## At5g66470, GTPase ERA-like, chloroplastic in Arabidopsis thaliana

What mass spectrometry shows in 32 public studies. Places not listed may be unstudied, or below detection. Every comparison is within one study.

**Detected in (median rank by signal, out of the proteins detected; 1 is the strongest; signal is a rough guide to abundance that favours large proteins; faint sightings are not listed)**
- rosette — no. 1400 of 4000 (2 studies, 1200 to 1500)
- leaf — no. 1400 of 3100 (6 studies, 880 to 1900)
- seedling — no. 1800 of 4100 (12 studies, middle half 1600 to 2200)
- shoot — no. 2400 of 4400 (3 studies, 2300 to 4100)
- whole plant — no. 2800 of 4600 (4 studies, 2400 to 4100)

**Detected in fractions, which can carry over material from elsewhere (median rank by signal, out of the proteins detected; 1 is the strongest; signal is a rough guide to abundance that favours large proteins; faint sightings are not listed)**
- chloroplasts — no. 710 of 3700 (1 study)

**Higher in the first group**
- imbibed (48 h) vs after-ripened seeds, monosomal fraction [seeds of Arabidopsis thaliana accession Col-0]: 9.8× (n=3)
- clpc1 mutant vs wild type [seedlings of Arabidopsis thaliana Col-0]: 2× (n=3)
- gun1-101 clpc1 double mutant (20 days) vs wild type (11 days) [seedlings of Arabidopsis thaliana Col-0]: 1.8× (n=3)
- 24 h white light vs 0 h (etiolated) [whole seedlings of Arabidopsis thaliana Col-0 grown 3 days in the dark]: 3.8× (n=3)
- 48 h white light vs 0 h (etiolated) [whole seedlings of Arabidopsis thaliana Col-0 grown 3 days in the dark]: 4.6× (n=3)
- 72 h white light vs 0 h (etiolated) [whole seedlings of Arabidopsis thaliana Col-0 grown 3 days in the dark]: 3.8× (n=3)
- 96 h white light vs 0 h (etiolated) [whole seedlings of Arabidopsis thaliana Col-0 grown 3 days in the dark]: 3.4× (n=3)
- heterozygous uS10c deletion vs wild type [3-day-old Arabidopsis thaliana seedlings]: 1.7× (n=3)
- 48 h phosphate resupply vs continued phosphate starvation [shoots of Arabidopsis thaliana seedlings]: 6.9× (n=4)

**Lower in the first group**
- Cvi-0 vs Col-0, imbibed seeds, monosomal fraction [seeds of Arabidopsis thaliana accession Cvi-0 vs seeds of Arabidopsis thaliana accession Col-0]: 11× (n=3)
- Cvi-0 vs Col-0, imbibed seeds, polysomal fraction [seeds of Arabidopsis thaliana accession Cvi-0 vs seeds of Arabidopsis thaliana accession Col-0]: 7.5× (n=3)
- 150 mM NaCl for 2 days vs untreated, in Col-0 [seedlings of Arabidopsis thaliana Col-0]: 1.6× (n=3)
- var1-1 mutant vs wild type, under cold stress at 12 °C [whole Arabidopsis thaliana plants]: 1.9× (n=3)
- carbon starvation vs control with carbon [Arabidopsis thaliana Col-0 plants]: 1.9× (n=4)
- nitrogen starvation vs control with nitrogen [Arabidopsis thaliana Col-0 plants]: 4.4× (n=4)
- carbon starvation vs control with carbon, in atg5 knockout [Arabidopsis thaliana plants]: 3× (n=4)
- nitrogen starvation vs control with nitrogen, in atg5 knockout [Arabidopsis thaliana plants]: 20× (n=4); this study has 4 more such comparisons

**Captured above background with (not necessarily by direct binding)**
- UV crosslinked vs non-crosslinked oligo(dT) capture [oligo(dT) RNA interactome capture pull-downs from leaves of mature Arabidopsis thaliana Col-0 plants]: 3.4× (n=4)
- PNET1-TurboID pull-down vs wild type [streptavidin pull-downs of biotinylated proteins from 4-day-old Arabidopsis thaliana seedlings]: 4.6× (n=2)
- TurboID-ROP6 pull-down vs TurboID-YFP alone, both mock-treated [streptavidin pull-downs from 7-day-old Arabidopsis thaliana seedlings expressing TurboID-Venus-ROP6 vs streptavidin pull-downs from 7-day-old Arabidopsis thaliana seedlings expressing TurboID-YFP]: quantified only in ROP6 mock (n=3)